PP_3798 – Thiamine pyrophosphate-binding protein, Pseudomonas putida [Q88GC6]

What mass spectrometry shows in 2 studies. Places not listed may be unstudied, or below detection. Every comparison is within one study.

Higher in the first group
* acetate vs glucose as carbon source — Pseudomonas putida KT2440 wild-type strain cultures — 4x (n=3)
* acetate-evolved clone vs parental strain, both grown in 100 mM acetate — genome-reduced Pseudomonas putida KT2440 SEM1.4 cells grown on acetate minimal medium — 2.9x (n=4)
* gacA E197K and fabB L77P double mutant vs parental strain, both grown in 100 mM acetate — genome-reduced Pseudomonas putida KT2440 SEM1.4 cells grown on acetate minimal medium — 3.9x (n=4)